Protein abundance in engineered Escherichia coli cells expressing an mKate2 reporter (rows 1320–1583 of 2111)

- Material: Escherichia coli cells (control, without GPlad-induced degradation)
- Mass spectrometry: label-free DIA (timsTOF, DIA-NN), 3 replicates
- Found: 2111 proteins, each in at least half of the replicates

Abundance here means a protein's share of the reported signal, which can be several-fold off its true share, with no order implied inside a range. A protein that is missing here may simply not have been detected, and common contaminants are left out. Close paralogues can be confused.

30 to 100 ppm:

| gene | name |
| --- | --- |
| ampD | 1,6-anhydro-N-acetylmuramyl-L-alanine amidase AmpD |
| fepB | Fe2+-enterobactin ABC transporter substrate-binding protein |
| glnP | Glutamine ABC transporter permease |
| higA | Addiction module antidote protein, HigA family |
| napA | Periplasmic nitrate reductase |
| ogt | Methylated-DNA--protein-cysteine methyltransferase |
| osmE | Activator of ntrL gene |
| phoQ | histidine kinase |
| priA | Primosomal protein N' |
| rimL | 50S ribosomal protein L7/L12-serine acetyltransferase |
| rplD | Large ribosomal subunit protein uL4 |
| supH | Cof-type HAD-IIB family hydrolase |
| yecD | Hydrolase |
| yfjD | DUF21 domain-containing protein |
| yieH | 6-phosphogluconate phosphatase |
| yneG | DUF4186 domain-containing protein |

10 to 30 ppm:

| gene name | protein name |
| --- | --- |
| A9X72_07055 | Neutral zinc metallopeptidase |
| aaeR | HTH-type transcriptional activator AaeR |
| allE | (S)-ureidoglycine aminohydrolase |
| allS_7 | Transcriptional regulator |
| anmK | Anhydro-N-acetylmuramic acid kinase |
| ansB | L-asparaginase 2 |
| apaH | Bis(5'-nucleosyl)-tetraphosphatase, symmetrical |
| aphA | Class B acid phosphatase |
| argH | Argininosuccinate lyase |
| aroH | Phospho-2-dehydro-3-deoxyheptonate aldolase |
| artJ | ABC transporter arginine-binding protein 1 |
| artQ | Arginine ABC transporter permease |
| asnC | Regulatory protein AsnC |
| barA | histidine kinase |
| bcsB | Cyclic di-GMP-binding protein |
| bioD | ATP-dependent dethiobiotin synthetase BioD |
| BK292_01130 | Permease |
| BK292_02440 | Flagellar hook protein FlgE |
| BK292_03005 | C4-dicarboxylic acid transporter DauA |
| BK292_04765 | cyclic-guanylate-specific phosphodiesterase |
| BK292_04855 | Cytochrome c-type biogenesis protein |
| BK292_05615 | Integrase |
| BK292_06600 | TIGR01666 family membrane protein |
| BK292_07100 | Arsenate reductase |
| BK292_08375 | Fimbrial protein |
| BK292_08515 | alcohol dehydrogenase |
| BK292_08630 | Alpha-2-macroglobulin |
| BK292_10115 | Glutamate synthase large subunit |
| BK292_10380 | Luciferase-like domain-containing protein |
| BK292_11905 | DUF853 family protein |
| BK292_14255 | Primosomal replication protein N |
| BK292_15675 | Acyltransferase |
| BK292_16220 | L,D-transpeptidase |
| BK292_16330 | Sensor protein |
| BK292_16355 | Phosphohydrolase |
| BK292_17805 | DUF488 family protein |
| BK292_19300 | histidine kinase |
| BK292_21785 | Alpha-mannosidase |
| BK292_24685 | Trimethylamine N-oxide reductase I catalytic subunit |
| BK292_26835 | 2,5-diketo-D-gluconic acid reductase |
| BK292_26885 | Amidohydrolase |
| BK292_27135 | Lactate utilization protein C |
| blc | Outer membrane lipoprotein Blc |
| bolA | BolA family transcriptional regulator |
| ccmC | Heme exporter protein C |
| cfxP | Phosphoribulokinase |
| clpS | ATP-dependent Clp protease adapter protein ClpS |
| cls | Cardiolipin synthase A |
| coaA | Pantothenate kinase |
| cobS | Adenosylcobinamide-GDP ribazoletransferase |
| cobT | Nicotinate-nucleotide--dimethylbenzimidazole phosphoribosyltransferase |
| cptA | Phosphoethanolamine transferase CptA |
| cstA | Carbon starvation protein A |
| cysL | Transcriptional regulator |
| decR | AsnC family transcriptional regulator |
| deoR | DNA-binding transcriptional repressor DeoR |
| dmsD | Tat proofreading chaperone DmsD |
| dsbG | Thiol:disulfide interchange protein |
| dtpA | Dipeptide and tripeptide permease A |
| dusB | tRNA-dihydrouridine synthase B |
| ebgR | Ebg operon repressor |
| ecfH | Lipoprotein |
| elyC | Envelope biogenesis factor |
| envC | AmiB activator |
| envZ | Sensor histidine kinase EnvZ |
| eptB | Kdo(2)-lipid A phosphoethanolamine 7''-transferase |
| eutM | Carboxysome structural protein EutM |
| fabG_1 | 3-oxoacyl-[acyl-carrier-protein] reductase FabG |
| fepC | Ferric enterobactin transport ATP-binding protein |
| fetB | Iron export ABC transporter permease subunit FetB |
| fghA | S-formylglutathione hydrolase |
| fic | protein adenylyltransferase |
| fimA_2 | Fimbrial protein |
| fliM | Flagellar motor switch protein FliM |
| flk | Flagellar regulator flk |
| ftsP | Cell division protein FtsP |
| ftsW | Probable peptidoglycan glycosyltransferase FtsW |
| fucO | 1,2-propanediol oxidoreductase |
| garD | Galactarate dehydratase (L-threo-forming) |
| gfcD_1 | Membrane protein |
| ggt | Glutathione hydrolase proenzyme |
| glnE | Bifunctional glutamine synthetase adenylyltransferase/adenylyl-removing enzyme |
| gloA | Lactoylglutathione lyase |
| glpG | Rhomboid protease GlpG |
| glpR_4 | DNA-binding transcriptional repressor YgbI |
| glsA2 | Glutaminase |
| gsiB | Glutathione-binding protein GsiB |
| helD | DNA 3'-5' helicase |
| hflD | High frequency lysogenization protein HflD |
| hisH | Imidazole glycerol phosphate synthase subunit HisH |
| holB | DNA polymerase III subunit delta' |
| holC | DNA polymerase III chi subunit |
| hpf | Ribosome hibernation promoting factor |
| hybC | hydrogenase (acceptor) |
| hycI | Hydrogenase 3 maturation protease |
| hypB | Hydrogenase maturation factor HypB |
| hypE | Hydrogenase expression/formation protein HypE |
| iaaA | Beta-aspartyl-peptidase |
| iclR | Acetate operon repressor |
| ilvC | Ketol-acid reductoisomerase (NADP(+)) |
| ilvN | acetolactate synthase |
| ilvY | Transcriptional regulator IlvY |
| ispE | 4-diphosphocytidyl-2-C-methyl-D-erythritol kinase |
| kdgK | KDG kinase |
| kdpE | Two-component system response regulator KdpE |
| ldcA | Muramoyltetrapeptide carboxypeptidase |
| leuA | 2-isopropylmalate synthase |
| leuC | 3-isopropylmalate dehydratase large subunit |
| lgt | Phosphatidylglycerol--prolipoprotein diacylglyceryl transferase |
| lolE | Lipoprotein transporter subunit LolE |
| lplA | Lipoate-protein ligase A |
| lptA | Lipopolysaccharide export system protein LptA |
| lsrR | Transcriptional regulator LsrR |
| lysA | Diaminopimelate decarboxylase |
| macA_2 | MacA family efflux pump subunit |
| macB | Macrolide ABC transporter ATP-binding protein/permease MacB |
| malQ | 4-alpha-glucanotransferase |
| maoC | Bifunctional aldehyde dehydrogenase/enoyl-CoA hydratase |
| marA | Multiple antibiotic resistance protein MarA |
| marR | Multiple antibiotic resistance protein MarR |
| mazF | Endoribonuclease MazF |
| mdlA | ABC transporter ATP-binding protein/permease |
| mdtA | Multidrug resistance protein MdtA |
| menC | o-succinylbenzoate synthase |
| mepA | Penicillin-insensitive murein endopeptidase |
| metN | ATP-binding component of a transporter |
| miaA | tRNA dimethylallyltransferase |
| mlc | Transcriptional repressor |
| mnmC | tRNA 5-methylaminomethyl-2-thiouridine biosynthesis bifunctional protein MnmC |
| mnmH | tRNA 2-selenouridine synthase |
| mntR | Transcriptional regulator MntR |
| mscM | Miniconductance mechanosensitive channel MscM |
| murJ | Probable lipid II flippase MurJ |
| mutY_1 | Adenine DNA glycosylase |
| nadD | Probable nicotinate-nucleotide adenylyltransferase |
| nanM | N-acetylneuraminate epimerase |
| napC | Cytochrome c-type protein |
| ndpA | Nucleoid-associated protein YejK |
| nirB | Nitrite reductase |
| nlpI | Lipoprotein NlpI |
| nnr | Bifunctional NAD(P)H-hydrate repair enzyme |
| norR | Anaerobic nitric oxide reductase transcription regulator NorR |
| nrdF | Ribonucleoside-diphosphate reductase subunit beta |
| nudB | Dihydroneopterin triphosphate diphosphatase |
| ompW | Membrane protein |
| oppB | Oligopeptide ABC transporter |
| oppC | Oligopeptide ABC transporter permease |
| oppF | ABC transporter ATP-binding protein |
| pabB | aminodeoxychorismate synthase |
| panE | 2-dehydropantoate 2-reductase |
| pbpG | D-alanyl-D-alanine endopeptidase |
| pdxI | Oxidoreductase |
| pepE | Peptidase E |
| phnO | Acetyltransferase |
| pldA | Phospholipase A1 |
| pliG | Inhibitor of g-type lysozyme |
| potF | Putrescine-binding periplasmic protein |
| pspF | Phage shock protein |
| purK | N5-carboxyaminoimidazole ribonucleotide synthase |
| purT | Formate-dependent phosphoribosylglycinamide formyltransferase |
| puuD | Gamma-glutamyl-gamma-aminobutyrate hydrolase |
| qorB | NAD(P)-dependent oxidoreductase |
| queA_2 | S-adenosylmethionine:tRNA ribosyltransferase-isomerase |
| rcdB | LysR family transcriptional regulator |
| recQ | DNA helicase |
| rep | ATP-dependent DNA helicase Rep |
| rfaC | Lipopolysaccharide heptosyltransferase 1 |
| rfaG | Glucosyltransferase I RfaG |
| rffD_1 | UDP-N-acetyl-D-mannosamine dehydrogenase |
| rihC | Non-specific ribonucleoside hydrolase RihC |
| rimM | Ribosome maturation factor RimM |
| rlmC | 23S rRNA (uracil(747)-C(5))-methyltransferase RlmC |
| rof | Inhibitor of Rho |
| rpoH | RNA polymerase sigma factor RpoH |
| rspA | Bifunctional D-altronate/D-mannonate dehydratase |
| rssA | Patatin |
| rsxE | Ion-translocating oxidoreductase complex subunit E |
| sanA | Protein SanA |
| sbmA | Peptide antibiotic transporter SbmA |
| scpA | methylmalonyl-CoA mutase |
| slp | Membrane protein |
| sufD | Cysteine desulfurase |
| sufE | Cysteine desulfuration protein SufE |
| syd | Protein Syd |
| tag | 3-methyl-adenine DNA glycosylase I |
| tamA | Translocation and assembly module subunit TamA |
| topB | DNA topoisomerase 3 |
| torA | Trimethylamine-N-oxide reductase |
| treA | Periplasmic trehalase |
| truC | tRNA pseudouridine synthase C |
| trxC | Thioredoxin |
| ubiA | 4-hydroxybenzoate octaprenyltransferase |
| ubiC | Chorismate pyruvate-lyase |
| ubiH | 2-octaprenyl-6-methoxyphenol hydroxylase |
| ugpB | sn-glycerol-3-phosphate-binding periplasmic protein UgpB |
| ugpQ | Glycerophosphodiester phosphodiesterase |
| uhpA | Transcriptional regulatory protein UhpA |
| uidA | Beta-glucuronidase |
| ulaR | HTH-type transcriptional regulator UlaR |
| upp | Uracil phosphoribosyltransferase |
| uppS | Ditrans,polycis-undecaprenyl-diphosphate synthase ((2E,6E)-farnesyl-diphosphate specific) |
| uspD | Universal stress protein |
| xerD | Tyrosine recombinase XerD |
| ybaL | Cation:proton antiport protein |
| ybbK | Protein QmcA |
| ybbL | ABC transporter ATP-binding protein |
| ybcH | DUF4434 domain-containing protein |
| ybfF | Esterase |
| ybgI | GTP cyclohydrolase 1 type 2 |
| ybjD | ATP-dependent endonuclease |
| ybjL | Putative transport protein YbjL |
| ybjT | DUF2867 domain-containing protein |
| ycbB | L,D-transpeptidase |
| ycbJ | Phosphotransferase |
| ycdY | Chaperone protein YcdY |
| yceM | Oxidoreductase |
| ycgL | Protein YcgL |
| ychA | Invasion regulator SirB1 |
| ychJ | UPF0225 protein YchJ |
| yciC | UPF0259 membrane protein YciC |
| ydcF | Conserved SAM-binding protein, DUF218 family |
| ydfK | Cold shock protein YdfK |
| yebO | Uncharacterized protein YebO |
| yecM | Metalloprotein |
| yefM | Antitoxin |
| yegW | Transcriptional regulator |
| yeiQ_3 | D-mannonate oxidoreductase |
| yejG | Protein |
| yejH | ATP-dependent helicase |
| yfcN | UPF0115 protein YfcN |
| yfeH | Bile acid:sodium symporter |
| yfgO | AI-2E family transporter |
| yfhb | Acid phosphatase AphA |
| yfiE | Transcriptional regulator |
| ygaC | Protein |
| ygeA | Racemase |
| ygfX | Protein |
| yhbV | Ubiquinone biosynthesis protein UbiV |
| yifL | LPS-assembly lipoprotein LptM |
| yiiM | 6-hydroxyaminopurine reductase |
| yjfP | Esterase |
| ykgF | Amino acid dehydrogenase |
| ynaI | Inner membrane protein |
| yqgF_2 | Putative pre-16S rRNA nuclease |
| yqiB | DUF1249 domain-containing protein |
| yqjD | DUF883 domain-containing protein |
| yqjE | Inner membrane protein |
| yqjG | S-transferase |